Acot7 Cytosolic acyl coenzyme A thioester hydrolase, Rattus norvegicus

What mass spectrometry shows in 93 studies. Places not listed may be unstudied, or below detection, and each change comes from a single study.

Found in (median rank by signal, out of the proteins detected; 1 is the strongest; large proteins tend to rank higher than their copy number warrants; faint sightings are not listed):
* cerebellar white matter — rank 120 of 4900 (1 study)
* cerebellum molecular layer — rank 180 of 5100 (1 study)
* cultured neuronal cells — rank 220 of 6300 (1 study)
* spinal cord — rank 230 of 5500 (4 studies, 140 to 740)
* cortical neurons — rank 190 of 3300 (2 studies, 84 to 290)
* brain — rank 180 of 3200 (9 studies, middle half 150 to 360)
* spermatids — rank 270 of 4200 (1 study)
* trigeminal ganglion — rank 300 of 4800 (1 study)
* spermatocytes — rank 330 of 4300 (1 study)
* testis — rank 280 of 3000 (4 studies, 230 to 340)
* medial amygdala — rank 360 of 4500 (1 study)
* frontal cortex — rank 440 of 5800 (2 studies, 330 to 540)
* hippocampus — rank 380 of 4000 (11 studies, middle half 330 to 470)
* nucleus accumbens — rank 520 of 5900 (2 studies, 460 to 580)
* visual cortex — rank 300 of 1900 (1 study)
* thymus — rank 440 of 3800 (1 study)
* neocortex — rank 460 of 3300 (1 study)
* cerebral cortex — rank 530 of 3900 (1 study)
* INS-1E cells — rank 680 of 6300 (2 studies, 640 to 720)
* lateral septum — rank 540 of 3800 (1 study)
* PC12 cells — rank 540 of 3600 (3 studies, 240 to 710)
* spinal dorsal horn — rank 380 of 1700 (1 study)
* left atrium — rank 760 of 5600 (1 study)
* right atrium — rank 830 of 5700 (1 study)
* right ventricle — rank 850 of 5300 (1 study)
* neurointermediate lobe of pituitary — rank 1000 of 7400 (2 studies, 700 to 1400)
* heart ventricle — rank 600 of 2100 (1 study)
* C6 cells — rank 420 of 1100 (2 studies, 420 to 430)
* oligodendrocyte precursor cells — rank 780 of 3400 (1 study)
* medial prefrontal cortex — rank 910 of 4500 (1 study)
* left ventricle — rank 1000 of 5400 (1 study)
* bone marrow mesenchymal stromal cells — rank 1500 of 7300 (1 study)
* retina — rank 460 of 690 (1 study)
* cochlea — rank 790 of 2000 (1 study)
* heart — rank 1200 of 4000 (11 studies, middle half 760 to 1200)
* lung — rank 1400 of 5100 (3 studies, 1400 to 3200)
* Sertoli cells — rank 1300 of 4400 (1 study)
* heart primordium — rank 1700 of 7200 (1 study)
* heart left ventricle — rank 1200 of 3300 (4 studies, 950 to 2000)
* R28 cells — rank 1400 of 4200 (1 study)
* atrial cardiomyocytes — rank 1400 of 4400 (1 study)
* spleen — rank 1200 of 2600 (1 study)
* prostate — rank 1500 of 3900 (1 study)
* kidney — rank 1500 of 4000 (6 studies, 1300 to 4400)
* cardiomyocytes — rank 1600 of 4000 (3 studies, 1300 to 2700)
* astrocytes — rank 1600 of 3700 (1 study)
* RCS cells — rank 1700 of 3400 (1 study)
* liver — rank 1600 of 2700 (8 studies, middle half 1400 to 2000)
* primitive heart tube — rank 2800 of 7100 (1 study)
* NR8383 cells — rank 2700 of 6000 (1 study)
* skeletal muscle — rank 2100 of 3400 (1 study)
* kidney tubules — rank 3200 of 5900 (1 study)
* submandibular gland — rank 3100 of 4700 (1 study)
* glomerulus — rank 4300 of 6200 (1 study)

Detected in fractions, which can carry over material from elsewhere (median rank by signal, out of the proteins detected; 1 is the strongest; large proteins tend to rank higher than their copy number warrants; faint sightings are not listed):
* INS-1E cells, cytoplasm — rank 240 of 6800 (1 study)
* cultured neuronal cells, culture medium — rank 220 of 2900 (1 study)
* cultured neurons, membranes — rank 210 of 2300 (1 study)
* prefrontal cortex, cytosol — rank 150 of 1200 (2 studies)
* frontal cortex, synaptosomes — rank 520 of 6700 (1 study)
* prefrontal cortex, synaptosol — rank 210 of 850 (1 study)
* hippocampus, synaptoneurosomes — rank 530 of 3800 (1 study)
* hippocampus, synaptosomes — rank 410 of 2100 (1 study)
* striatum, membranes — rank 430 of 2400 (1 study)

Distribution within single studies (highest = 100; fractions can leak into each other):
* brain 100, testis 42, heart 14, spleen 5, down to skeletal muscle 2
* testis 100, lung 14, kidney 11, skeletal muscle 7
* brain 100, testis 53, kidney 9, liver 8
* angiotumoroids 100, tumor cell spheroids 70, microvascular fragment spheroids 36
* fractions of INS-1E cells: cytoplasm 100, whole 26, nucleus 1, membranes 1

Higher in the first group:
* angiotumoroids of primary rat breast tumor cells co-cultured with adipose-derived microvascular fragments in low-attachment culture vs spheroids of rat adipose-derived microvascular fragments grown in low-attachment culture; angiotumoroid (tumor cells plus microvascular fragments) vs microvascular fragment spheroid: 2.8-fold (n=4)
* heart tissue of about 20-week-old ZSF1 rats fed a Purina diet; ZSF1 obese (HFpEF) vs ZSF1 lean: 2.5-fold (n=3)
* rat PC12 cells (total cell lysate); ATG5 knockout vs wild type: 2.4-fold (n=3)
* primary rat hepatocytes in culture; 2 µM tebufenpyrad (24 h) vs DMSO solvent control: 2.3-fold (n=3)
* spinal cord of adult Sprague-Dawley rats; cryoapplication spinal cord injury site vs intact (15 h): 1.7-fold (n=2)

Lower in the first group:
* ventricular heart tissue of 3-week-old rats; Rbm20 knockout vs wild type: 1.7-fold (n=8)
* membrane-enriched fraction of rat L6 myoblast cell line differentiated into myotubes; 3 days of differentiation vs undifferentiated myoblasts: 1.4-fold (n=3)
* membrane-enriched fraction of rat L6 myoblast cell line differentiated into myotubes; 7-day myotubes vs undifferentiated myoblasts: 1.5-fold (n=3)
* retina of Sprague Dawley rats with episcleral vein occlusion-induced elevated intraocular pressure; anti-HMGB1 antibody vs control IgG, intravitreal injection: quantified only in control IgG (n=5)

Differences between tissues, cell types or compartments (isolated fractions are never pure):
* Rattus norvegicus; brain vs liver: 13-fold higher (n=3)
* Rattus norvegicus; C6 glioma cells vs astrocytes: quantified only in C6 glioma (n=11)
* Rattus norvegicus; cardiac fibroblasts vs cardiomyocytes: 2.6-fold lower (n=3)
* Rattus norvegicus INS-1E cells; cytoplasm vs total lysate: 2.8-fold higher (n=3)
* Rattus norvegicus INS-1E cells; membrane fraction vs total lysate: 48-fold lower (n=3)
* Rattus norvegicus INS-1E cells; nucleus vs total lysate: 28-fold lower (n=3)
* Rattus norvegicus; tubules vs glomeruli, after ex vivo perifusion: 2.7-fold higher (n=3)
* Rattus norvegicus; liver vs brain: 38-fold lower (n=8, technical repeats)
* Rattus norvegicus; skeletal muscle vs heart: 5.2-fold lower (n=8, technical repeats)
* Rattus norvegicus; leg muscle vs kidney: 1.5-fold lower (n=4)
* Rattus norvegicus; testis vs liver, both fresh frozen: 7.5-fold higher (n=4)
* Rattus norvegicus; testis vs kidney: 9.4-fold higher (n=4)
* Rattus norvegicus; testis vs liver: 4.9-fold higher (n=3)